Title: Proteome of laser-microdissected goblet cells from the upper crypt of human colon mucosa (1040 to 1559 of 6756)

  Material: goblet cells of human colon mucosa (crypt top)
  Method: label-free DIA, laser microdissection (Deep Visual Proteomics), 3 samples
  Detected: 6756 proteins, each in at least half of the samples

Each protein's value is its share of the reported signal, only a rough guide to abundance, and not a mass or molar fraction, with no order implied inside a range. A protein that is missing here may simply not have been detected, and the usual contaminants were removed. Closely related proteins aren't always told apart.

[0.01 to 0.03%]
  ABCC3 (ATP-binding cassette sub-family C member 3)
  ABCF1 (ATP-binding cassette sub-family F member 1)
  ABI1 (Abl interactor 1)
  ACAA1 (3-ketoacyl-CoA thiolase, peroxisomal)
  ACAD9 (Complex I assembly factor ACAD9, mitochondrial)
  ACLY (ATP-citrate synthase)
  ACOT11 (Acyl-coenzyme A thioesterase 11)
  ACOT13 (Acyl-coenzyme A thioesterase 13)
  ACSS2 (Acetyl-coenzyme A synthetase, cytoplasmic)
  ACTA1 (Actin, alpha skeletal muscle)
  ACY1 (Aminoacylase-1)
  AFDN (Afadin)
  AGA (N(4)-(beta-N-acetylglucosaminyl)-L-asparaginase)
  AGL (Glycogen debranching enzyme)
  AGMAT (Guanidino acid hydrolase, mitochondrial)
  AIMP1 (Aminoacyl tRNA synthase complex-interacting multifunctional protein 1)
  AK1 (Adenylate kinase isoenzyme 1)
  AK9 (Adenylate kinase 9)
  ALYREF (THO complex subunit 4)
  ANKS4B (Ankyrin repeat and SAM domain-containing protein 4B)
  ANPEP (Aminopeptidase N)
  ANXA3 (Annexin A3)
  ANXA6 (Annexin A6)
  AOC1 (Diamine oxidase [copper-containing])
  AP2A1 (AP-2 complex subunit alpha-1)
  AP2B1 (AP-2 complex subunit beta)
  AP2M1 (AP-2 complex subunit mu)
  AP2S1 (AP-2 complex subunit sigma)
  APEX1 (DNA repair nuclease/redox regulator APEX1)
  APPL2 (DCC-interacting protein 13-beta)
  ARFGEF1 (Brefeldin A-inhibited guanine nucleotide-exchange protein 1)
  ARHGAP1 (Rho GTPase-activating protein 1)
  ARID3B (AT-rich interactive domain-containing protein 3B)
  ARPC1B (Actin-related protein 2/3 complex subunit 1B)
  ATAD3A (ATPase family AAA domain-containing protein 3A)
  ATP5MK (ATP synthase F(0) complex subunit k, mitochondrial)
  ATP6V1G1 (V-type proton ATPase subunit G 1)
  ATP8B1 (Phospholipid-transporting ATPase IC)
  AUH (Methylglutaconyl-CoA hydratase, mitochondrial)
  BAG6 (Large proline-rich protein BAG6)
  BAIAP2L1 (BAR/IMD domain-containing adapter protein 2-like 1)
  BANF1 (Barrier-to-autointegration factor)
  BCAT2 (Branched-chain-amino-acid aminotransferase, mitochondrial)
  BCKDHA (2-oxoisovalerate dehydrogenase subunit alpha, mitochondrial)
  BCL2L15 (Bcl-2-like protein 15)
  BLMH (Bleomycin hydrolase)
  BOLA2 (BolA-like protein 2)
  BRI3BP (BRI3-binding protein)
  BROX (BRO1 domain-containing protein BROX)
  BZW1 (eIF5-mimic protein 2)
  C1QA (Complement C1q subcomponent subunit A)
  CACYBP (Calcyclin-binding protein)
  CAD (Multifunctional protein CAD)
  CALML4 (Calmodulin-like protein 4)
  CAMK2D (Calcium/calmodulin-dependent protein kinase type II subunit delta)
  CANT1 (Soluble calcium-activated nucleotidase 1)
  CCT6B (T-complex protein 1 subunit zeta-2)
  CD47 (Leukocyte surface antigen CD47)
  CDV3 (Protein CDV3 homolog)
  CEACAM1 (Cell adhesion molecule CEACAM1)
  CHMP2B (Charged multivesicular body protein 2b)
  CHMP3 (Charged multivesicular body protein 3)
  CLDN4 (Claudin-4)
  CNN3 (Calponin-3)
  COG8 (Conserved oligomeric Golgi complex subunit 8)
  COQ9 (Ubiquinone biosynthesis protein COQ9, mitochondrial)
  CORO1A (Coronin-1A)
  COX20 (Cytochrome c oxidase assembly protein COX20, mitochondrial)
  CPSF6 (Cleavage and polyadenylation specificity factor subunit 6)
  CSDE1 (Cold shock domain-containing protein E1)
  CSTB (Cystatin-B)
  CTSA (Lysosomal protective protein)
  DAP3 (Small ribosomal subunit protein mS29)
  DCN (Decorin)
  DCTN1 (Dynactin subunit 1)
  DDX1 (ATP-dependent RNA helicase DDX1)
  DDX5 (Probable ATP-dependent RNA helicase DDX5)
  DHCR7 (7-dehydrocholesterol reductase)
  DNAJA2 (DnaJ homolog subfamily A member 2)
  DNAJB1 (DnaJ homolog subfamily B member 1)
  DNAJC11 (DnaJ homolog subfamily C member 11)
  DNAJC3 (DnaJ homolog subfamily C member 3)
  DNM1L (Dynamin-1-like protein)
  DNPEP (Aspartyl aminopeptidase)
  DNPH1 (5-hydroxymethyl-dUMP N-hydrolase)
  DPP3 (Dipeptidyl peptidase 3)
  DTYMK (Thymidylate kinase)
  DYNC1LI2 (Cytoplasmic dynein 1 light intermediate chain 2)
  DYNLL1 (Dynein light chain 1, cytoplasmic)
  DYNLRB1 (Dynein light chain roadblock-type 1)
  EBP (3-beta-hydroxysteroid-Delta(8),Delta(7)-isomerase)
  EHD1 (EH domain-containing protein 1)
  EHHADH (Peroxisomal bifunctional enzyme)
  EIF2S2 (Eukaryotic translation initiation factor 2 subunit 2)
  EIF2S3 (Eukaryotic translation initiation factor 2 subunit 3)
  EIF3G (Eukaryotic translation initiation factor 3 subunit G)
  EIF3H (Eukaryotic translation initiation factor 3 subunit H)
  EIF3I (Eukaryotic translation initiation factor 3 subunit I)
  EIF3J (Eukaryotic translation initiation factor 3 subunit J)
  EIF3L (Eukaryotic translation initiation factor 3 subunit L)
  EIF4A3 (Eukaryotic initiation factor 4A-III)
  ELAVL1 (ELAV-like protein 1)
  EML2 (Echinoderm microtubule-associated protein-like 2)
  EPB41L1 (Band 4.1-like protein 1)
  EPB41L2 (Band 4.1-like protein 2)
  EPHX1 (Epoxide hydrolase 1)
  ERAP1 (Endoplasmic reticulum aminopeptidase 1)
  ERGIC1 (Endoplasmic reticulum-Golgi intermediate compartment protein 1)
  ERMP1 (Endoplasmic reticulum metallopeptidase 1)
  F11R (Junctional adhesion molecule A)
  FAM120A (Constitutive coactivator of PPAR-gamma-like protein 1)
  FAM136A (Protein FAM136A)
  FARSA (Phenylalanine--tRNA ligase alpha subunit)
  FBLIM1 (Filamin-binding LIM protein 1)
  FBLL1 (RNA 2'-O-methyltransferase FBLL1)
  FDX1 (Adrenodoxin, mitochondrial)
  FERMT1 (Fermitin family homolog 1)
  FIS1 (Mitochondrial fission 1 protein)
  FKBP3 (Peptidyl-prolyl cis-trans isomerase FKBP3)
  FN1 (Fibronectin)
  FTL (Ferritin light chain)
  FXR1 (RNA-binding protein FXR1)
  G6PD (Glucose-6-phosphate 1-dehydrogenase)
  GAK (Cyclin-G-associated kinase)
  GALE (UDP-glucose 4-epimerase)
  GARS1 (Glycine--tRNA ligase)
  GART (Trifunctional purine biosynthetic protein adenosine-3)
  GCA (Grancalcin)
  GCN1 (Stalled ribosome sensor GCN1)
  GDI1 (Rab GDP dissociation inhibitor alpha)
  GFM1 (Elongation factor G, mitochondrial)
  GFUS (GDP-L-fucose synthase)
  GGCT (Gamma-glutamylcyclotransferase)
  GHITM (Growth hormone-inducible transmembrane protein)
  GIPC1 (PDZ domain-containing protein GIPC1)
  GIPC2 (PDZ domain-containing protein GIPC2)
  GLG1 (Golgi apparatus protein 1)
  GLIPR2 (Golgi-associated plant pathogenesis-related protein 1)
  GLRX3 (Glutaredoxin-3)
  GMPPB (Mannose-1-phosphate guanylyltransferase catalytic subunit beta)
  GNG5 (Guanine nucleotide-binding protein G(I)/G(S)/G(O) subunit gamma-5)
  GOLM2 (Protein GOLM2)
  GPHN (Gephyrin)
  GRB2 (Growth factor receptor-bound protein 2)
  GSDMD (Gasdermin-D)
  GUSB (Beta-glucuronidase)
  H2AX (Histone H2AX)
  H2AZ1/H2AZ2 (Histone H2A.Z)
  HABP2 (Factor VII-activating protease)
  HBD (Hemoglobin subunit delta)
  HEBP1 (Heme-binding protein 1)
  HIBADH (3-hydroxyisobutyrate dehydrogenase, mitochondrial)
  HK2 (Hexokinase-2)
  HMGA1 (High mobility group protein HMG-I/HMG-Y)
  HNRNPDL (Heterogeneous nuclear ribonucleoprotein D-like)
  HNRNPH1 (Heterogeneous nuclear ribonucleoprotein H)
  HNRNPH3 (Heterogeneous nuclear ribonucleoprotein H3)
  HNRNPUL2 (Heterogeneous nuclear ribonucleoprotein U-like protein 2)
  HP1BP3 (Heterochromatin protein 1-binding protein 3)
  HPX (Hemopexin)
  HSD17B2 (17-beta-hydroxysteroid dehydrogenase type 2)
  HSD17B8 ((3R)-3-hydroxyacyl-CoA dehydrogenase)
  HUWE1 (E3 ubiquitin-protein ligase HUWE1)
  IDH3B (Isocitrate dehydrogenase [NAD] subunit beta, mitochondrial)
  IGBP1 (Immunoglobulin-binding protein 1)
  IGFBP2 (Insulin-like growth factor-binding protein 2)
  IGHV3-7 (Immunoglobulin heavy variable 3-7)
  IGHV6-1 (Immunoglobulin heavy variable 6-1)
  IL1RN (Interleukin-1 receptor antagonist protein)
  ILF2 (Interleukin enhancer-binding factor 2)
  ILF3 (Interleukin enhancer-binding factor 3)
  INF2 (Inverted formin-2)
  INTS6L (Integrator complex subunit 6-like)
  ISOC1 (Isochorismatase domain-containing protein 1)
  ITM2C (Integral membrane protein 2C)
  KNOP1 (Lysine-rich nucleolar protein 1)
  KTN1 (Kinectin)
  LARS1 (Leucine--tRNA ligase, cytoplasmic)
  LIN7C (Protein lin-7 homolog C)
  LSM3 (U6 snRNA-associated Sm-like protein LSm3)
  LSR (Lipolysis-stimulated lipoprotein receptor)
  LSS (Lanosterol synthase)
  LTA4H (Leukotriene A-4 hydrolase)
  LYPLA2 (Acyl-protein thioesterase 2)
  LYZ (Lysozyme C)
  MAN1A1 (Mannosyl-oligosaccharide 1,2-alpha-mannosidase IA)
  MAN2A1 (Alpha-mannosidase 2)
  MAPK13 (Mitogen-activated protein kinase 13)
  MAPRE2 (Microtubule-associated protein RP/EB family member 2)
  MARCKSL1 (MARCKS-related protein)
  MARS1 (Methionine--tRNA ligase, cytoplasmic)
  MAT2B (Methionine adenosyltransferase 2 subunit beta)
  MATR3 (Matrin-3)
  MAVS (Mitochondrial antiviral-signaling protein)
  MCCC2 (Methylcrotonoyl-CoA carboxylase beta chain, mitochondrial)
  MIF (Macrophage migration inhibitory factor)
  MMUT (Methylmalonyl-CoA mutase, mitochondrial)
  MOGS (Mannosyl-oligosaccharide glucosidase)
  MRPL19 (Large ribosomal subunit protein bL19m)
  MRPL37 (Large ribosomal subunit protein mL37)
  MRPL38 (Large ribosomal subunit protein mL38)
  MRPL40 (Large ribosomal subunit protein mL40)
  MRPL47 (Large ribosomal subunit protein uL29m)
  MRPL49 (Large ribosomal subunit protein mL49)
  MRPS23 (Small ribosomal subunit protein mS23)
  MRPS6 (Small ribosomal subunit protein bS6m)
  MRRF (Ribosome-recycling factor, mitochondrial)
  MSN (Moesin)
  MT-CO1 (Cytochrome c oxidase subunit 1)
  MT-ND5 (NADH-ubiquinone oxidoreductase chain 5)
  MTDH (Protein LYRIC)
  MTMR11 (Myotubularin-related protein 11)
  MUC13 (Mucin-13)
  MUC17 (Mucin-17)
  MYH11 (Myosin-11)
  MYO5B (Unconventional myosin-Vb)
  MYO6 (Unconventional myosin-VI)
  MYO7B (Unconventional myosin-VIIb)
  MYOF (Myoferlin)
  NAA15 (N-alpha-acetyltransferase 15, NatA auxiliary subunit)
  NASP (Nuclear autoantigenic sperm protein)
  NAXE (NAD(P)H-hydrate epimerase)
  NCKAP1 (Nck-associated protein 1)
  NCLN (BOS complex subunit NCLN)
  NDUFA4 (Cytochrome c oxidase subunit NDUFA4)
  NDUFA5 (NADH dehydrogenase [ubiquinone] 1 alpha subcomplex subunit 5)
  NDUFA6 (NADH dehydrogenase [ubiquinone] 1 alpha subcomplex subunit 6)
  NDUFB2 (NADH dehydrogenase [ubiquinone] 1 beta subcomplex subunit 2, mitochondrial)
  NDUFB9 (NADH dehydrogenase [ubiquinone] 1 beta subcomplex subunit 9)
  NDUFS4 (NADH dehydrogenase [ubiquinone] iron-sulfur protein 4, mitochondrial)
  NDUFS7 (NADH dehydrogenase [ubiquinone] iron-sulfur protein 7, mitochondrial)
  NDUFV3 (NADH dehydrogenase [ubiquinone] flavoprotein 3, mitochondrial)
  NIPSNAP1 (Protein NipSnap homolog 1)
  NIT1 (Deaminated glutathione amidase)
  NIT2 (Omega-amidase NIT2)
  NPLOC4 (Nuclear protein localization protein 4 homolog)
  NPTN (Neuroplastin)
  NSFL1C (NSFL1 cofactor p47)
  NUBPL (Iron-sulfur cluster transfer protein NUBPL)
  NUCKS1 (Nuclear ubiquitous casein and cyclin-dependent kinase substrate 1)
  NUDC (Nuclear migration protein nudC)
  OAT (Ornithine aminotransferase, mitochondrial)
  OLA1 (Obg-like ATPase 1)
  ORM1 (Alpha-1-acid glycoprotein 1)
  OSBP (Oxysterol-binding protein 1)
  OSTF1 (Osteoclast-stimulating factor 1)
  PAFAH1B1 (Platelet-activating factor acetylhydrolase IB subunit beta)
  PAFAH1B2 (Platelet-activating factor acetylhydrolase IB subunit alpha2)
  PAK2 (Serine/threonine-protein kinase PAK 2)
  PALLD (Palladin)
  PARP4 (Protein mono-ADP-ribosyltransferase PARP4)
  PCMT1 (Protein-L-isoaspartate(D-aspartate) O-methyltransferase)
  PCNA (Proliferating cell nuclear antigen)
  PDHX (Pyruvate dehydrogenase protein X component, mitochondrial)
  PDLIM5 (PDZ and LIM domain protein 5)
  PDXK (Pyridoxal kinase)
  PGAM5 (Serine/threonine-protein phosphatase PGAM5, mitochondrial)
  PGM2 (Phosphopentomutase)
  PGRMC2 (Membrane-associated progesterone receptor component 2)
  PLCB3 (1-phosphatidylinositol 4,5-bisphosphate phosphodiesterase beta-3)
  PLEKHA6 (Pleckstrin homology domain-containing family A member 6)
  PLIN3 (Perilipin-3)
  PLXNB2 (Plexin-B2)
  PMM2 (Phosphomannomutase 2)
  POLA1 (DNA polymerase alpha catalytic subunit)
  PPIF (Peptidyl-prolyl cis-trans isomerase F, mitochondrial)
  PPP1CB (Serine/threonine-protein phosphatase PP1-beta catalytic subunit)
  PPP1R1B (Protein phosphatase 1 regulatory subunit 1B)
  PPP1R7 (Protein phosphatase 1 regulatory subunit 7)
  PRDM2 (PR domain zinc finger protein 2)
  PRKAA1 (5'-AMP-activated protein kinase catalytic subunit alpha-1)
  PRKACA (cAMP-dependent protein kinase catalytic subunit alpha)
  PRKAR1A (cAMP-dependent protein kinase type I-alpha regulatory subunit)
  PRKDC (DNA-dependent protein kinase catalytic subunit)
  PRMT1 (Protein arginine N-methyltransferase 1)
  PRMT5 (Protein arginine N-methyltransferase 5)
  PRPS2 (Ribose-phosphate pyrophosphokinase 2)
  PRPSAP2 (Phosphoribosyl pyrophosphate synthase-associated protein 2)
  PRRC1 (Protein PRRC1)
  PSMB3 (Proteasome subunit beta type-3)
  PSMB7 (Proteasome subunit beta type-7)
  PSMB9 (Proteasome subunit beta type-9)
  PSMC2 (26S proteasome regulatory subunit 7)
  PSMD1 (26S proteasome non-ATPase regulatory subunit 1)
  PSMD12 (26S proteasome non-ATPase regulatory subunit 12)
  PSMD3 (26S proteasome non-ATPase regulatory subunit 3)
  PSMD4 (26S proteasome non-ATPase regulatory subunit 4)
  PTGFRN (Prostaglandin F2 receptor negative regulator)
  RAB18 (Ras-related protein Rab-18)
  RAB1B (Ras-related protein Rab-1B)
  RAB35 (Ras-related protein Rab-35)
  RAB5A (Ras-related protein Rab-5A)
  RABL6 (Rab-like protein 6)
  RALB (Ras-related protein Ral-B)
  RBM47 (RNA-binding protein 47)
  RDH13 (Retinol dehydrogenase 13)
  RETSAT (All-trans-retinol 13,14-reductase)
  RHOT2 (Mitochondrial Rho GTPase 2)
  RMND5A (E3 ubiquitin-protein transferase RMND5A)
  RPE (Ribulose-phosphate 3-epimerase)
  RPL10 (Large ribosomal subunit protein uL16)
  RPL18A (Large ribosomal subunit protein eL20)
  RPL36AL (Ribosomal protein eL42-like)
  RPS20 (Small ribosomal subunit protein uS10)
  RPS6KA3 (Ribosomal protein S6 kinase alpha-3)
  RUVBL1 (RuvB-like 1)
  S100A16 (Protein S100-A16)
  SACM1L (Phosphatidylinositol-3-phosphatase SAC1)
  SAMM50 (Sorting and assembly machinery component 50 homolog)
  SARNP (SAP domain-containing ribonucleoprotein)
  SCCPDH (Saccharopine dehydrogenase-like oxidoreductase)
  SCIN (Scinderin)
  SDF4 (45 kDa calcium-binding protein)
  SEC61B (Protein transport protein Sec61 subunit beta)
  SH3GLB1 (Endophilin-B1)
  SH3GLB2 (Endophilin-B2)
  SH3KBP1 (SH3 domain-containing kinase-binding protein 1)
  SIPA1 (Signal-induced proliferation-associated protein 1)
  SLC25A10 (Mitochondrial dicarboxylate carrier)
  SLC25A13 (Electrogenic aspartate/glutamate antiporter SLC25A13, mitochondrial)
  SLC25A20 (Mitochondrial carnitine/acylcarnitine carrier protein)
  SLC4A4 (Electrogenic sodium bicarbonate cotransporter 1)
  SLK (STE20-like serine/threonine-protein kinase)
  SMC4 (Structural maintenance of chromosomes protein 4)
  SNAP23 (Synaptosomal-associated protein 23)
  SNRPB2 (U2 small nuclear ribonucleoprotein B'')
  SNRPE (Small nuclear ribonucleoprotein E)
  SNRPGP15/SNRPG (Putative small nuclear ribonucleoprotein G-like protein 15)
  SNX12 (Sorting nexin-12)
  SNX3 (Sorting nexin-3)
  SOD1 (Superoxide dismutase [Cu-Zn])
  SPCS2 (Signal peptidase complex subunit 2)
  SPINT1 (Kunitz-type protease inhibitor 1)
  SPR (Sepiapterin reductase)
  SRC (Proto-oncogene tyrosine-protein kinase Src)
  SRRM2 (Serine/arginine repetitive matrix protein 2)
  SRRT (Serrate RNA effector molecule homolog)
  SSB (Lupus La protein)
  SSX2IP (Afadin- and alpha-actinin-binding protein)
  ST14 (Suppressor of tumorigenicity 14 protein)
  ST6GALNAC1 (Alpha-N-acetylgalactosaminide alpha-2,6-sialyltransferase 1)
  STBD1 (Starch-binding domain-containing protein 1)
  STK24 (Serine/threonine-protein kinase 24)
  STT3B (Dolichyl-diphosphooligosaccharide--protein glycosyltransferase subunit STT3B)
  SUGT1 (Protein SGT1 homolog)
  SYAP1 (Synapse-associated protein 1)
  TANC1 (Protein TANC1)
  TBC1D15 (TBC1 domain family member 15)
  TBCC (Tubulin-specific chaperone C)
  TECR (Very-long-chain enoyl-CoA reductase)
  TES (Testin)
  TFAM (Transcription factor A, mitochondrial)
  TFRC (Transferrin receptor protein 1)
  THBS1 (Thrombospondin-1)
  THEM6 (Protein THEM6)
  TICAM2 (TIR domain-containing adapter molecule 2)
  TIMM13 (Mitochondrial import inner membrane translocase subunit Tim13)
  TIMM8B (Mitochondrial import inner membrane translocase subunit Tim8 B)
  TJP1 (Tight junction protein 1)
  TJP3 (Tight junction protein ZO-3)
  TM9SF3 (Transmembrane 9 superfamily member 3)
  TMA7 (Translation machinery-associated protein 7)
  TMEM11 (Transmembrane protein 11, mitochondrial)
  TMEM33 (Transmembrane protein 33)
  TMOD3 (Tropomodulin-3)
  TMT1B (Thiol S-methyltransferase TMT1B)
  TOP1 (DNA topoisomerase 1)
  TPD52L2 (Tumor protein D54)
  TPP2 (Tripeptidyl-peptidase 2)
  TRAPPC3 (Trafficking protein particle complex subunit 3)
  TRIM25 (E3 ubiquitin/ISG15 ligase TRIM25)
  TSG101 (Tumor susceptibility gene 101 protein)
  TSPAN13/TSPAN31 (Tetraspanin-13)
  TSPAN3 (Tetraspanin-3)
  TTC38 (Tetratricopeptide repeat protein 38)
  TUT4 (Terminal uridylyltransferase 4)
  U2AF1 (Splicing factor U2AF 35 kDa subunit)
  UBE2K (Ubiquitin-conjugating enzyme E2 K)
  UBE2V1 (Ubiquitin-conjugating enzyme E2 variant 1)
  UBQLN1 (Ubiquilin-1)
  UBR4 (E3 ubiquitin-protein ligase UBR4)
  UCHL3 (Ubiquitin carboxyl-terminal hydrolase isozyme L3)
  UFC1 (Ubiquitin-fold modifier-conjugating enzyme 1)
  UFL1 (E3 UFM1-protein ligase 1)
  UROD (Uroporphyrinogen decarboxylase)
  USH1C (Harmonin)
  USP5 (Ubiquitin carboxyl-terminal hydrolase 5)
  VAPB (Vesicle-associated membrane protein-associated protein B/C)
  VARS1 (Valine--tRNA ligase)
  VASP (Vasodilator-stimulated phosphoprotein)
  VPS29 (Vacuolar protein sorting-associated protein 29)
  VPS33B (Vacuolar protein sorting-associated protein 33B)
  VPS36 (Vacuolar protein-sorting-associated protein 36)
  VWA8 (von Willebrand factor A domain-containing protein 8)
  XPNPEP1 (Xaa-Pro aminopeptidase 1)
  YARS2 (Tyrosine--tRNA ligase, mitochondrial)
  ZC3HAV1 (Zinc finger CCCH-type antiviral protein 1)
  ZYX (Zyxin)

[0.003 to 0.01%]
  ACBD3 (Golgi resident protein GCP60)
  ADRM1 (Proteasomal ubiquitin receptor ADRM1)
  ADSS2 (Adenylosuccinate synthetase isozyme 2)
  AK4 (Adenylate kinase 4, mitochondrial)
  AKAP9 (A-kinase anchor protein 9)
  ANO10 (Anoctamin-10)
  AP1S1 (AP-1 complex subunit sigma-1A)
  AP3B1 (AP-3 complex subunit beta-1)
  ATP6AP1 (V-type proton ATPase subunit S1)
  ATP6V1E1 (V-type proton ATPase subunit E 1)
  B3GNT6 (Acetylgalactosaminyl-O-glycosyl-glycoprotein beta-1,3-N-acetylglucosaminyltransferase)
  BRK1 (Protein BRICK1)
  C1QC (Complement C1q subcomponent subunit C)
  CAB39 (Calcium-binding protein 39)
  CARMIL1 (F-actin-uncapping protein LRRC16A)
  CC2D1A (Coiled-coil and C2 domain-containing protein 1A)
  CHGA (Chromogranin-A)
  CHMP1B (Charged multivesicular body protein 1b)
  CLPP (ATP-dependent Clp protease proteolytic subunit, mitochondrial)
  COA6 (Cytochrome c oxidase assembly factor 6 homolog)
  COASY (Bifunctional coenzyme A synthase)
  CSE1L (Exportin-2)
  CSNK1A1 (Casein kinase I isoform alpha)
  CSRP1 (Cysteine and glycine-rich protein 1)
  CTSC (Dipeptidyl peptidase 1)
  DARS2 (Aspartate--tRNA ligase, mitochondrial)
  DDAH2 (Putative hydrolase DDAH2)
  DGLUCY (D-glutamate cyclase, mitochondrial)
  DMXL1 (DmX-like protein 1)
  DNAAF2 (Protein kintoun)
  ERLIN1 (Erlin-1)
  ERO1A (ERO1-like protein alpha)
  ESYT1 (Extended synaptotagmin-1)
  ETFDH (Electron transfer flavoprotein-ubiquinone oxidoreductase, mitochondrial)
  EXOC4 (Exocyst complex component 4)
  F13A1 (Coagulation factor XIII A chain)
  FAF2 (FAS-associated factor 2)
  FAHD1 (Oxaloacetate tautomerase FAHD1, mitochondrial)
  FAM114A1 (Protein NOXP20)
  FBL (rRNA 2'-O-methyltransferase fibrillarin)
  FLII (Protein flightless-1 homolog)
  FN3KRP (Ketosamine-3-kinase)
  FUT6 (4-galactosyl-N-acetylglucosaminide 3-alpha-L-fucosyltransferase FUT6)
  GCDH (Glutaryl-CoA dehydrogenase, mitochondrial)
  GLS (Glutaminase kidney isoform, mitochondrial)
  GNE (Bifunctional UDP-N-acetylglucosamine 2-epimerase/N-acetylmannosamine kinase)
  GOLIM4 (Golgi integral membrane protein 4)
  HCCS (Holocytochrome c-type synthase)
  HEXA (Beta-hexosaminidase subunit alpha)
  HSP90AB2P (Putative heat shock protein HSP 90-beta 2)
  HSPG2 (Basement membrane-specific heparan sulfate proteoglycan core protein)
  HSPH1 (Heat shock protein 105 kDa)
  ITGA2 (Integrin alpha-2)
  KIF13B (Kinesin-like protein KIF13B)
  KPNA4 (Importin subunit alpha-3)
  LEMD2 (LEM domain-containing protein 2)
  LRRFIP1 (Leucine-rich repeat flightless-interacting protein 1)
  MCCC1 (Methylcrotonoyl-CoA carboxylase subunit alpha, mitochondrial)
  MRPL11 (Large ribosomal subunit protein uL11m)
  MRPL24 (Large ribosomal subunit protein uL24m)
  MRPL41 (Large ribosomal subunit protein mL41)
  MRPS2 (Small ribosomal subunit protein uS2m)
  MRPS22 (Small ribosomal subunit protein mS22)
  MT-ND1 (NADH-ubiquinone oxidoreductase chain 1)
  MTTP (Microsomal triglyceride transfer protein large subunit)
  MUCL1 (Mucin-like protein 1)
  MYO1E (Unconventional myosin-Ie)
  NCSTN (Nicastrin)
  NDUFA8 (NADH dehydrogenase [ubiquinone] 1 alpha subcomplex subunit 8)
  NDUFS5 (NADH dehydrogenase [ubiquinone] iron-sulfur protein 5)
  NDUFS6 (NADH dehydrogenase [ubiquinone] iron-sulfur protein 6, mitochondrial)
  NHSL3 (NHS-like protein 3)
  OPA1 (Dynamin-like GTPase OPA1, mitochondrial)
  OXCT1 (Succinyl-CoA:3-ketoacid coenzyme A transferase 1, mitochondrial)
  PARP1 (Poly [ADP-ribose] polymerase 1)
  PFDN2 (Prefoldin subunit 2)
  PGM3 (Phosphoacetylglucosamine mutase)
  PITRM1 (Presequence protease, mitochondrial)
  PMPCB (Mitochondrial-processing peptidase subunit beta)
  PSMB8 (Proteasome subunit beta type-8)
  PSMD7 (26S proteasome non-ATPase regulatory subunit 7)
  PSMD8 (26S proteasome non-ATPase regulatory subunit 8)
  QDPR (Dihydropteridine reductase)
  RAB21 (Ras-related protein Rab-21)
  RAB22A (Ras-related protein Rab-22A)
  RAD23A (UV excision repair protein RAD23 homolog A)
  RCN1 (Reticulocalbin-1)
  RHOG (Rho-related GTP-binding protein RhoG)
  RIPK3 (Receptor-interacting serine/threonine-protein kinase 3)
  RNASET2 (Ribonuclease T2)
  S100A8 (Protein S100-A8)
  SDC1 (Syndecan-1)
  SEC11A (Signal peptidase complex catalytic subunit SEC11A)
  SF3B1 (Splicing factor 3B subunit 1)
  SF3B2 (Splicing factor 3B subunit 2)
  SFXN1 (Sideroflexin-1)
  SH3BGRL2 (SH3 domain-binding glutamic acid-rich-like protein 2)
  SH3GL1 (Endophilin-A2)
  SHMT1 (Serine hydroxymethyltransferase, cytosolic)
  SLC25A12 (Electrogenic aspartate/glutamate antiporter SLC25A12, mitochondrial)
  SMS (Spermine synthase)
  SNRPD1 (Small nuclear ribonucleoprotein Sm D1)
  SRP14 (Signal recognition particle 14 kDa protein)
  SRP68 (Signal recognition particle subunit SRP68)
  SYNE1 (Nesprin-1)
  TANGO2 (Transport and Golgi organization protein 2 homolog)
  TCERG1 (Transcription elongation regulator 1)
  TIMM44 (Mitochondrial import inner membrane translocase subunit TIM44)
  TNKS1BP1 (182 kDa tankyrase-1-binding protein)
  TNPO1 (Transportin-1)
  TOLLIP (Toll-interacting protein)
  TOM1L2 (TOM1-like protein 2)
  TSPO (Translocator protein)
  TTC13 (Tetratricopeptide repeat protein 13)
  TXNDC12 (Thioredoxin domain-containing protein 12)
  UAP1 (UDP-N-acetylhexosamine pyrophosphorylase)
  UBE2D3 (Ubiquitin-conjugating enzyme E2 D3)
  UBE2M (NEDD8-conjugating enzyme Ubc12)
  UPF1 (Regulator of nonsense transcripts 1)
  USP7 (Ubiquitin carboxyl-terminal hydrolase 7)
  VAT1 (Synaptic vesicle membrane protein VAT-1 homolog)
  VPS25 (Vacuolar protein-sorting-associated protein 25)